== Bos taurus RPL23 (Large ribosomal subunit protein uL14) ==

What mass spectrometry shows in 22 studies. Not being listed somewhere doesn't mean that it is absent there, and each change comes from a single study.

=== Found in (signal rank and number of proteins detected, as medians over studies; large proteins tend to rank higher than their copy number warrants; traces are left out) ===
• soft palate epithelial cells (Bos taurus with Foot-and-mouth disease virus): rank 47 of 2400 (1 study)
• myoblasts: rank 120 of 4800 (1 study)
• granulosa cells: rank 160 of 4100 (1 study)
• MDBK cells (Bos taurus with Caprine alphaherpesvirus 1): rank 210 of 3100 (1 study)
• MDBK cells: rank 220 of 3100 (1 study)
• cumulus cells: rank 230 of 2100 (1 study)
• endometrial epithelial cells: rank 210 of 1700 (1 study)
• blastocyst: rank 330 of 2200 (2 studies, 300 to 370)
• anterior pituitary: rank 540 of 3800 (1 study)
• submandibular gland: rank 560 of 3100 (1 study)
• peripheral blood lymphocytes: rank 470 of 1900 (1 study)
• Brie cheese (microbial community with Bos taurus): rank 410 of 1400 (1 study)
• testis: rank 790 of 4400 (1 study)
• rumen epithelium: rank 770 of 3000 (1 study)
• 8-12 cell embryo: rank 620 of 1600 (1 study)
• 4-6 cell embryo: rank 700 of 1600 (1 study)
• corpus luteum: rank 930 of 1700 (1 study)
• kidney: rank 1700 of 5200 (1 study)
• arcuate nucleus: rank 2100 of 4300 (1 study)

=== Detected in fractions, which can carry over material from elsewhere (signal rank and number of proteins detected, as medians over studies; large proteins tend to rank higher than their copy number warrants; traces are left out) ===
• uterine fluid, extracellular vesicles: rank 170 of 1600 (2 studies, 160 to 170)
• rod outer segments, membranes: rank 700 of 2900 (1 study)

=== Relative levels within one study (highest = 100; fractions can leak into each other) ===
• blastocyst 100, 8-12 cell embryo 40, 4-6 cell embryo 34

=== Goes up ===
• blastocyst vs 8-12 cell stage [pools of 4 in vivo-developed embryos from Holstein donor cows]: 5.2-fold (n=4)

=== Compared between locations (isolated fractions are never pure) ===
• outer cortex region 1 vs outer cortex region 2 [insoluble fraction of lens cortex fiber cells from bovine lenses]: 2.7-fold higher (n=4)